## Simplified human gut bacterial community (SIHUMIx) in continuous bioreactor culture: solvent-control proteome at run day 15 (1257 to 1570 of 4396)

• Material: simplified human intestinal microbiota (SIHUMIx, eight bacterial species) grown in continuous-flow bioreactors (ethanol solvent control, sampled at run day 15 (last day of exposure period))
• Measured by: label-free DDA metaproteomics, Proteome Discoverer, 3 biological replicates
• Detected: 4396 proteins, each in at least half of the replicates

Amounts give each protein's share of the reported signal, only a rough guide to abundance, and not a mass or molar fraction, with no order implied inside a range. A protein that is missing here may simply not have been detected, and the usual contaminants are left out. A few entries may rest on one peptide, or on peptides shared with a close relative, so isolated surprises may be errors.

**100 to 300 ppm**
gene or accession	description	matched species
A0A6P1YWC4	DAK2 domain-containing protein OS	
A0A6P1YZQ6	50S ribosomal protein L13 OS	
A0A6P1Z0F6	Molecular chaperone Hsp90 OS	
BT_0406	Uncharacterized protein	Bacteroides thetaiotaomicron
BT_0484	SusD homolog OS	Bacteroides thetaiotaomicron
BT_1144	DUF3298 domain-containing protein	Bacteroides thetaiotaomicron
BT_1917	Propionyl-CoA carboxylase beta chain OS	Bacteroides thetaiotaomicron
BT_2409	Putative TonB-dependent outer membrane protein OS	Bacteroides thetaiotaomicron
BT_3330	DUF5017 domain-containing protein OS	Bacteroides thetaiotaomicron
BT_3994	Putative alpha-1,2-mannosidase OS	Bacteroides thetaiotaomicron
BT_4363	Putative alkaline phosphatase OS	Bacteroides thetaiotaomicron
CLORAM_02552	BMP family ABC transporter substrate-binding protein OS	Thomasclavelia ramosa
CLP_3851	Electron transfer flavoprotein, alpha subunit OS	Clostridium butyricum
nadE	Glutamine-dependent NAD(+) synthetase OS	Bacteroides thetaiotaomicron
rbsB	Ribose import binding protein RbsB	Escherichia coli
ygeW	Putative carbamoyltransferase YgeW	Escherichia coli

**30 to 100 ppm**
id	protein	organism
A0A6P1YUH7	CooT family nickel-binding protein OS	
A0A6P1YUP6	50S ribosomal protein L19 OS	
A0A6P1YUV5	Ribosome-recycling factor OS	
A0A6P1YVL5	Carbon monoxide dehydrogenase OS	
A0A6P1YVQ6	Polyphosphate:AMP phosphotransferase OS	
A0A6P1YW75	Sulfide/dihydroorotate dehydrogenase-like FAD/NAD-binding protein OS	
A0A6P1YWD6	FprA family A-type flavoprotein OS	
A0A6P1YWL6	Cytidylate kinase-like family protein OS	
A0A6P1YWS3	Twitching motility protein PilT OS	
A0A6P1YWZ0	ATP-dependent Clp protease proteolytic subunit OS	
A0A6P1YX84	Altronate dehydratase OS	
A0A6P1YXD5	Tagaturonate reductase OS	
A0A6P1YXM5	Methylaspartate ammonia-lyase OS	
A0A6P1YY02	Elongation factor Ts OS	
A0A6P1YYG3	30S ribosomal protein S15 OS	
A0A6P1YZP5	DUF4430 domain-containing protein OS	
A0A6P1Z0G4	Uncharacterized protein OS	
A0A6P1Z1P6	Putative septation protein SpoVG OS	
A0A6P1Z2A5	CoB--CoM heterodisulfide reductase iron-sulfur subunit A family protein OS	
A0A6P1Z2M2	Polyribonucleotide nucleotidyltransferase OS	
A0A6P1Z2Y5	50S ribosomal protein L22 OS	
A0A6P1Z3A9	Uncharacterized protein OS	
A0A6P1Z3B9	Glucose-6-phosphate isomerase OS	
A0A6P1Z3K6	Transketolase family protein OS	
A0A6P1Z3L3	50S ribosomal protein L1 OS	
A0A6P1Z3N5	Fumarate hydratase OS	
A0A6P1Z3Y8	4Fe-4S ferredoxin OS	
A0A6P1Z457	Glucose-1-phosphate adenylyltransferase OS	
A0A6P1Z498	Ribonuclease J OS	
A0A6P1Z4K9	Fe-S-containing hydro-lyase OS	
A0A6P1Z4M1	Hydrogenase iron-sulfur subunit OS	
A0A6P1Z4Z6	Glutamate dehydrogenase OS	
A0A6P1Z5C5	50S ribosomal protein L2 OS	
A0A6P1Z643	Phosphoribosylformylglycinamidine synthase OS	
A0A6P1Z686	Probable transaldolase OS	
A0A6P1Z6B2	Hydrogenase OS	
A0A6P1Z778	NAD(P)H-dependent oxidoreductase subunit E OS	
A0A6P1Z7H1	4Fe-4S dicluster domain-containing protein OS	
A0A6P1Z7R0	Galactoside ABC transporter permease OS	
A0A6P1Z7U2	DUF4366 domain-containing protein OS	
A0A6P1Z856	Adenylate kinase OS	
A0A6P1Z868	50S ribosomal protein L17 OS	
A0A6P1Z8Q5	Sugar ABC transporter permease OS	
A0A6P1Z8R2	Ferredoxin OS	
A0A6P1Z982	UDP-glucose 4-epimerase OS	
A0A6P1Z9F1	4Fe-4S dicluster domain-containing protein OS	
A0A6P1Z9Y2	YgeY family selenium metabolism-linked hydrolase OS	
A0A6P1ZCH6	Inosose dehydratase OS	
A0A6P1ZCY4	DUF1858 domain-containing protein OS	
ahpF	Alkyl hydroperoxide reductase subunit F	Escherichia coli
ANACAC_00496	PTS system sucrose-specific IIBC component OS	Anaerostipes caccae
argB	Acetylglutamate kinase	Bacteroides thetaiotaomicron
aroQ	3-dehydroquinate dehydratase OS	Bacteroides thetaiotaomicron
BT_0154	Putative periplasmic protease OS	Bacteroides thetaiotaomicron
BT_0185	Stress responsive A/B barrel domain-like protein OS	Bacteroides thetaiotaomicron
BT_0186	Thiol:disulfide interchange protein dsbD OS	Bacteroides thetaiotaomicron
BT_0264	Glycoside hydrolase family 43 OS	Bacteroides thetaiotaomicron
BT_0265	Beta-glucanase OS	Bacteroides thetaiotaomicron
BT_0288	OmpH family outer membrane protein	Bacteroides thetaiotaomicron
BT_0309	Dihydrolipoyl dehydrogenase OS	Bacteroides thetaiotaomicron
BT_0313	Flavodoxin OS	Bacteroides thetaiotaomicron
BT_0328	Porin	Bacteroides thetaiotaomicron
BT_0333	4Fe-4S ferredoxin, iron-sulfur binding protein OS	Bacteroides thetaiotaomicron
BT_0346	Ribose 5-phosphate isomerase B OS	Bacteroides thetaiotaomicron
BT_0421	Tetratricopeptide repeat (TPR) family protein OS	Bacteroides thetaiotaomicron
BT_0433	Putative xylose repressor OS	Bacteroides thetaiotaomicron
BT_0455	Sialidase (Neuraminidase) OS	Bacteroides thetaiotaomicron
BT_0551	Asparagine synthase (glutamine-hydrolyzing) OS	Bacteroides thetaiotaomicron
BT_0585	Flavin reductase-like, FMN-binding OS	Bacteroides thetaiotaomicron
BT_0642	Pseudouridine synthase OS	Bacteroides thetaiotaomicron
BT_0643	Uncharacterized RNA methyltransferase BT_0643	Bacteroides thetaiotaomicron
BT_0647	Thiamine phosphate pyrophosphorylase OS	Bacteroides thetaiotaomicron
BT_0656	RHS repeat protein	Bacteroides thetaiotaomicron
BT_0743	Penicillin-insensitive transglycosylase OS	Bacteroides thetaiotaomicron
BT_0764	Uncharacterized protein	Bacteroides thetaiotaomicron
BT_0765	Putative protease OS	Bacteroides thetaiotaomicron
BT_0781	DUF169 domain-containing protein	Bacteroides thetaiotaomicron
BT_0804	Putative carbon-nitrogen hydrolase OS	Bacteroides thetaiotaomicron
BT_0815	DUF3332 domain-containing protein	Bacteroides thetaiotaomicron
BT_0831	ATP-dependent RNA helicase OS	Bacteroides thetaiotaomicron
BT_0854	Uncharacterized protein	Bacteroides thetaiotaomicron
BT_0903	BatE, TRP domain containing protein OS	Bacteroides thetaiotaomicron
BT_0906	VWFA domain-containing protein OS	Bacteroides thetaiotaomicron
BT_0911	Putative integration host factor IHF alpha subunit OS	Bacteroides thetaiotaomicron
BT_0914a	DUF4295 domain-containing protein	Bacteroides thetaiotaomicron
BT_0954	Putative outer membrane protein OS	Bacteroides thetaiotaomicron
BT_1038	Putative secreted endoglycosidase OS	Bacteroides thetaiotaomicron
BT_1057	Putative exonuclease OS	Bacteroides thetaiotaomicron
BT_1060	Transcription regulator BetR N-terminal domain-containing protein	Bacteroides thetaiotaomicron
BT_1087	Putative xylanase OS	Bacteroides thetaiotaomicron
BT_1091	Cation-transporting ATPase pacS OS	Bacteroides thetaiotaomicron
BT_1101	Putative sodium/proton antiporter OS	Bacteroides thetaiotaomicron
BT_1149	Type II restriction enzyme HpaII OS	Bacteroides thetaiotaomicron
BT_1205	Putative ATPase, AAA family OS	Bacteroides thetaiotaomicron
BT_1309	Uncharacterized protein	Bacteroides thetaiotaomicron
BT_1337	Putative aminopeptidase C OS	Bacteroides thetaiotaomicron
BT_1341	UDP-glucose 6-dehydrogenase OS	Bacteroides thetaiotaomicron
BT_1342	Putative UDP-glucuronic acid epimerase OS	Bacteroides thetaiotaomicron
BT_1403	1-deoxy-D-xylulose-5-phosphate synthase OS	Bacteroides thetaiotaomicron
BT_1489	Vitamin B12 receptor, outer membrane OS	Bacteroides thetaiotaomicron
BT_1510	Rpn family recombination-promoting nuclease/putative transposase	Bacteroides thetaiotaomicron
BT_1538	Peptidoglycan hydrolase OS	Bacteroides thetaiotaomicron
BT_1573	Porin-like protein OS	Bacteroides thetaiotaomicron
BT_1625	Putative exported fucosidase OS	Bacteroides thetaiotaomicron
BT_1628	Putative sulfatase yidJ OS	Bacteroides thetaiotaomicron
BT_1665	DUF4286 family protein	Bacteroides thetaiotaomicron
BT_1681	Putative carbonic anhydrase OS	Bacteroides thetaiotaomicron
BT_1693	Periplasmic linker protein, putative multidrug resistance protein OS	Bacteroides thetaiotaomicron
BT_1694	Transporter, AcrB/D/F family OS	Bacteroides thetaiotaomicron
BT_1695	Outer membrane efflux protein OS	Bacteroides thetaiotaomicron
BT_1700	AAA-ATPase_like domain-containing protein OS	Bacteroides thetaiotaomicron
BT_1734	Two-component system sensor histidine kinase/response regulator, hybrid (One component system) OS	Bacteroides thetaiotaomicron
BT_1739	Excinuclease ABC subunit A OS	Bacteroides thetaiotaomicron
BT_1746	AAA_14 domain-containing protein OS	Bacteroides thetaiotaomicron
BT_1761	DUF4960 domain-containing protein OS	Bacteroides thetaiotaomicron
BT_1770	Putative transmembrane protein OS	Bacteroides thetaiotaomicron
BT_1812	Putative chaperone DnAJ OS	Bacteroides thetaiotaomicron
BT_1819	Winged helix-turn-helix domain-containing protein	Bacteroides thetaiotaomicron
BT_1828	Conserved protein, with a weak D-galactarate dehydratase/altronate hydrolase domain OS	Bacteroides thetaiotaomicron
BT_1838	Putative alanyl dipeptidyl peptidase OS	Bacteroides thetaiotaomicron
BT_1852	Cysteine synthase OS	Bacteroides thetaiotaomicron
BT_1883	Putative alpha-1,6-mannanase OS	Bacteroides thetaiotaomicron
BT_1908	DUF3829 domain-containing protein	Bacteroides thetaiotaomicron
BT_1915	Biotin carboxylase OS	Bacteroides thetaiotaomicron
BT_1934	Cyclin-like protein OS	Bacteroides thetaiotaomicron
BT_1939	Putative outer membrane receptor OS	Bacteroides thetaiotaomicron
BT_1953	Putative TonB-linked outer membrane receptor OS	Bacteroides thetaiotaomicron
BT_1976a	Putative lipoprotein OS	Bacteroides thetaiotaomicron
BT_2006	DUF4290 domain-containing protein	Bacteroides thetaiotaomicron
BT_2007	TsaD domain-containing protein OS	Bacteroides thetaiotaomicron
BT_2051	Acetyltransferase-like, GNAT family OS	Bacteroides thetaiotaomicron
BT_2079	Peptidyl-prolyl cis-trans isomerase OS	Bacteroides thetaiotaomicron
BT_2126	Uncharacterized protein	Bacteroides thetaiotaomicron
BT_2179	Putative DNA mismatch repair protein OS	Bacteroides thetaiotaomicron
BT_2207	t(6)A37 threonylcarbamoyladenosine biosynthesis protein TsaE OS	Bacteroides thetaiotaomicron
BT_2228	Uncharacterized protein	Bacteroides thetaiotaomicron
BT_2388	Uncharacterized protein	Bacteroides thetaiotaomicron
BT_2401	Threonine synthase OS	Bacteroides thetaiotaomicron
BT_2472	Histone H1-like protein Hc1	Bacteroides thetaiotaomicron
BT_2505	GntR family transcriptional regulator	Bacteroides thetaiotaomicron
BT_2548	Leucine aminopeptidase OS	Bacteroides thetaiotaomicron
BT_2554	Putative DNA-binding protein OS	Bacteroides thetaiotaomicron
BT_2676a	Uncharacterized protein	Bacteroides thetaiotaomicron
BT_2747	3-deoxy-D-manno-octulosonic acid transferase OS	Bacteroides thetaiotaomicron
BT_2782	Long-chain-fatty-acid--CoA ligase OS	Bacteroides thetaiotaomicron
BT_2792	AraC/XylS family transcriptional regulator OS	Bacteroides thetaiotaomicron
BT_2822	BACON domain-containing protein	Bacteroides thetaiotaomicron
BT_2902	DUF5000 domain-containing protein OS	Bacteroides thetaiotaomicron
BT_3053	Putative cytochrome B subunit OS	Bacteroides thetaiotaomicron
BT_3080	Cysteine synthase OS	Bacteroides thetaiotaomicron
BT_3148	DUF6562 domain-containing protein	Bacteroides thetaiotaomicron
BT_3152	ATP-dependent DNA helicase OS	Bacteroides thetaiotaomicron
BT_3186	Dihydrolipoyl dehydrogenase OS	Bacteroides thetaiotaomicron
BT_3255	Putative N6-adenine-specific DNA methylase OS	Bacteroides thetaiotaomicron
BT_3261	Octaprenyl-diphosphate synthase OS	Bacteroides thetaiotaomicron
BT_3305	Fructokinase OS	Bacteroides thetaiotaomicron
BT_3328	DUF4955 domain-containing protein	Bacteroides thetaiotaomicron
BT_3342	DUF3108 domain-containing protein	Bacteroides thetaiotaomicron
BT_3346	SusC homolog OS	Bacteroides thetaiotaomicron
BT_3362	Heptosyltransferase OS	Bacteroides thetaiotaomicron
BT_3364	Tyrosine protein kinase, active site OS	Bacteroides thetaiotaomicron
BT_3365	Glycoside transferase family 2 OS	Bacteroides thetaiotaomicron
BT_3462	TPR domain protein OS	Bacteroides thetaiotaomicron
BT_3467	Putatuve glycosylhydrolase OS	Bacteroides thetaiotaomicron
BT_3475	SusC homolog OS	Bacteroides thetaiotaomicron
BT_3483	SusC homolog OS	Bacteroides thetaiotaomicron
BT_3513	Beta-galactosidase OS	Bacteroides thetaiotaomicron
BT_3515	Putatuve glycosylhydrolase OS	Bacteroides thetaiotaomicron
BT_3516	Arabinan endo-1,5-alpha-L-arabinosidase A OS	Bacteroides thetaiotaomicron
BT_3673	TonB	Bacteroides thetaiotaomicron
BT_3697	UDP-2,3-diacylglucosamine hydrolase OS	Bacteroides thetaiotaomicron
BT_3737	YtxH domain-containing protein	Bacteroides thetaiotaomicron
BT_3783	Putative endonuclease/exonuclease/phosphatase family protein OS	Bacteroides thetaiotaomicron
BT_3787	IPT/TIG domain-containing protein OS	Bacteroides thetaiotaomicron
BT_3792	Putative alpha-1,6-mannanase OS	Bacteroides thetaiotaomicron
BT_3801	RteB, two-component system response regulator OS	Bacteroides thetaiotaomicron
BT_3809	ABC transporter ATP-binding protein OS	Bacteroides thetaiotaomicron
BT_3885	Putative phosphohydrolase, Icc family OS	Bacteroides thetaiotaomicron
BT_3908	AAA_5 domain-containing protein OS	Bacteroides thetaiotaomicron
BT_3919	Putative biopolymer transport protein OS	Bacteroides thetaiotaomicron
BT_3927	Nucleotide modification associated domain-containing protein	Bacteroides thetaiotaomicron
BT_3935	Aminotransferase OS	Bacteroides thetaiotaomicron
BT_3939	Single-stranded-DNA-specific exonuclease RecJ OS	Bacteroides thetaiotaomicron
BT_3943	YrdC-like domain-containing protein OS	Bacteroides thetaiotaomicron
BT_3948	DHH domain-containing protein OS	Bacteroides thetaiotaomicron
BT_3971	Glutathione peroxidase OS	Bacteroides thetaiotaomicron
BT_3983	SusC homolog OS	Bacteroides thetaiotaomicron
BT_4011	Site-specific DNA-methyltransferase (adenine-specific) OS	Bacteroides thetaiotaomicron
BT_4012	Putative ABC oligo/dipeptide transport, ATP-binding protein OS	Bacteroides thetaiotaomicron
BT_4144	Transposase OS	Bacteroides thetaiotaomicron
BT_4150	Putative rhamnogalacturonan acetylesterase OS	Bacteroides thetaiotaomicron
BT_4175	RGI_lyase domain-containing protein OS	Bacteroides thetaiotaomicron
BT_4176	Glycoside hydrolase family 88 protein	Bacteroides thetaiotaomicron
BT_4186	DUF4861 domain-containing protein	Bacteroides thetaiotaomicron
BT_4321	3-deoxy-8-phosphooctulonate synthase OS	Bacteroides thetaiotaomicron
BT_4334	FtsK/SpoIIIE family protein OS	Bacteroides thetaiotaomicron
BT_4338	CRP family transcriptional regulator with cAMP-binding domain OS	Bacteroides thetaiotaomicron
BT_4361	Tetratricopeptide repeat protein	Bacteroides thetaiotaomicron
BT_4378	Protein-export membrane protein SecG OS	Bacteroides thetaiotaomicron
BT_4394	Beta-N-acetylhexosaminidase OS	Bacteroides thetaiotaomicron
BT_4445	AAA-ATPase_like domain-containing protein OS	Bacteroides thetaiotaomicron
BT_4475	Uncharacterized protein	Bacteroides thetaiotaomicron
BT_4487	Putative membrane-bound lytic murein transglycosylase OS	Bacteroides thetaiotaomicron
BT_4495	Zn_ribbon_2 domain-containing protein OS	Bacteroides thetaiotaomicron
BT_4506	Putative acetyltransferase OS	Bacteroides thetaiotaomicron
BT_4508	Uncharacterized protein	Bacteroides thetaiotaomicron
BT_4530	ATP-dependent DNA helicase recG OS	Bacteroides thetaiotaomicron
BT_4536	DUF5655 domain-containing protein OS	Bacteroides thetaiotaomicron
BT_4557	TPR_REGION domain-containing protein OS	Bacteroides thetaiotaomicron
BT_4586	Histidine triad (HIT) protein OS	Bacteroides thetaiotaomicron
BT_4590	DUF3276 family protein	Bacteroides thetaiotaomicron
BT_4678	L-serine dehydratase OS	Bacteroides thetaiotaomicron
BT_4682	Glycoside hydrolase family 95 OS	Bacteroides thetaiotaomicron
BT_4755	Putative two-component system sensor histidine kinase, putative heat shock protein OS	Bacteroides thetaiotaomicron
cadA	Inducible lysine decarboxylase	Escherichia coli
CLORAM_00304	PTS sugar transporter subunit IIB OS	Thomasclavelia ramosa
CLORAM_00960	Rubrerythrin OS	Thomasclavelia ramosa
CLORAM_01055	PTS sugar transporter subunit IIC OS	Thomasclavelia ramosa
CLORAM_01746	SPFH/Band 7/PHB domain protein OS	Thomasclavelia ramosa
CLP_0275	Alpha-amylase (1,4-alpha-D-glucanglucanohydrolase) OS	Clostridium butyricum
CLP_0425	Acetyltransferase, GNAT family OS	Clostridium butyricum
CLP_0999	Lipoprotein, bmp family OS	Clostridium butyricum
CLP_1269	GGGtGRT protein	Clostridium butyricum
CLP_1392	FAD dependent oxidoreductase OS	Clostridium butyricum
CLP_2800	Band 7/Mec-2 family protein OS	Clostridium butyricum
CLP_4206	ABC transporter, ATP-binding protein OS	Clostridium butyricum
CLP_4289	DNA-binding protein HU OS	Clostridium butyricum
coaBC	Coenzyme A biosynthesis bifunctional protein CoaBC OS	Bacteroides thetaiotaomicron
crt	3-hydroxybutyryl-CoA dehydratase OS	Anaerostipes caccae
cutC	PF03932 family protein CutC	Bacteroides thetaiotaomicron
cysQ	3'(2'),5'-bisphosphate nucleotidase CysQ OS	Bacteroides thetaiotaomicron
dacA	D-alanyl-D-alanine carboxypeptidase DacA	Escherichia coli
dnaJ	Chaperone protein DnaJ	Bacteroides thetaiotaomicron
fabB	3-oxoacyl-[acyl-carrier-protein] synthase 1	Escherichia coli
fba	Fructose-1,6-bisphosphate aldolase, class II OS	Anaerostipes caccae
fbaA	Fructose-bisphosphate aldolase class 2	Escherichia coli
frdA	Fumarate reductase flavoprotein subunit	Escherichia coli
gadA	Glutamate decarboxylase alpha	Escherichia coli
gluD	Glutamate dehydrogenase OS	Clostridium butyricum
glyA	Serine hydroxymethyltransferase OS	Clostridium butyricum
gmk	Guanylate kinase	Bacteroides thetaiotaomicron
hcp	Hydroxylamine reductase	Bacteroides thetaiotaomicron
hsdM	Type I restriction enzyme BthVORF4518P methylase subunit	Bacteroides thetaiotaomicron
ilvD	Dihydroxy-acid dehydratase	Bacteroides thetaiotaomicron
leuB	3-isopropylmalate dehydrogenase	Bacteroides thetaiotaomicron
mdh	Malate dehydrogenase	Escherichia coli
metAA	Homoserine O-acetyltransferase	Bacteroides thetaiotaomicron
mnmG	tRNA uridine 5-carboxymethylaminomethyl modification enzyme MnmG	Bacteroides thetaiotaomicron
mreB	Cell shape-determining protein MreB OS	Clostridium butyricum
murA	UDP-N-acetylglucosamine 1-carboxyvinyltransferase	Bacteroides thetaiotaomicron
murC	UDP-N-acetylmuramate--L-alanine ligase OS	Bacteroides thetaiotaomicron
murG	UDP-N-acetylglucosamine--N-acetylmuramyl-(pentapeptide) pyrophosphoryl-undecaprenol N-acetylglucosamine transferase	Bacteroides thetaiotaomicron
nrfA	Cytochrome c-552	Bacteroides thetaiotaomicron
nth	Endonuclease III OS	Bacteroides thetaiotaomicron
nuoC	NADH-quinone oxidoreductase subunit C/D	Bacteroides thetaiotaomicron
nusA	Transcription termination/antitermination protein NusA	Escherichia coli
obg	GTPase Obg	Bacteroides thetaiotaomicron
oppA	Periplasmic oligopeptide-binding protein OppA	Escherichia coli
panB	3-methyl-2-oxobutanoate hydroxymethyltransferase	Bacteroides thetaiotaomicron
pepB	Peptidase B	Escherichia coli
pflB	Formate acetyltransferase OS	Thomasclavelia ramosa
pgk	Phosphoglycerate kinase OS	Anaerostipes caccae
pyrG	CTP synthase OS	Clostridium butyricum
pyrK	Dihydroorotate dehydrogenase B (NAD(+)), electron transfer subunit OS	Bacteroides thetaiotaomicron
rbfA	Ribosome-binding factor A OS	Bacteroides thetaiotaomicron
recF	DNA replication and repair protein RecF	Bacteroides thetaiotaomicron
ribH	6,7-dimethyl-8-ribityllumazine synthase	Bacteroides thetaiotaomicron
rnfG	Ion-translocating oxidoreductase complex subunit G OS	Bacteroides thetaiotaomicron
rplA	50S ribosomal protein L1 OS	Anaerostipes caccae
rplJ	Large ribosomal subunit protein uL10	Escherichia coli
rplL	Large ribosomal subunit protein bL12	Escherichia coli
rplM	50S ribosomal protein L13 OS	Thomasclavelia ramosa
rplQ	50S ribosomal protein L17 OS	Clostridium butyricum
rplQ	Large ribosomal subunit protein bL17	Escherichia coli
rplS	Large ribosomal subunit protein bL19	Escherichia coli
rplU	Large ribosomal subunit protein bL21	Escherichia coli
rplV	Large ribosomal subunit protein uL22	Escherichia coli
rplY	Large ribosomal subunit protein bL25	Escherichia coli
rpmD	50S ribosomal protein L30 OS	Thomasclavelia ramosa
rpoB	DNA-directed RNA polymerase subunit beta	Escherichia coli
rpoB	DNA-directed RNA polymerase subunit beta OS	Clostridium butyricum
rpsB	30S ribosomal protein S2 OS	Clostridium butyricum
rpsC	30S ribosomal protein S3 OS	Clostridium butyricum
rpsE	30S ribosomal protein S5 OS	Thomasclavelia ramosa
rpsF	Small ribosomal subunit protein bS6	Escherichia coli
rpsG	30S ribosomal protein S7 OS	Anaerostipes caccae
rpsG	30S ribosomal protein S7 OS	Clostridium butyricum
rpsJ	Small ribosomal subunit protein uS10	Escherichia coli
rsmI	Ribosomal RNA small subunit methyltransferase I OS	Bacteroides thetaiotaomicron
slyB	Outer membrane lipoprotein SlyB	Escherichia coli
sodB	Superoxide dismutase [Fe]	Escherichia coli
tdcE	PFL-like enzyme TdcE	Escherichia coli
thiC	Phosphomethylpyrimidine synthase	Bacteroides thetaiotaomicron
thiG	Thiazole synthase	Bacteroides thetaiotaomicron
thyA	Thymidylate synthase	Bacteroides thetaiotaomicron
tpiA	Triosephosphate isomerase OS	Thomasclavelia ramosa
xylA	Xylose isomerase	Escherichia coli
ygfK	Putative oxidoreductase YgfK	Escherichia coli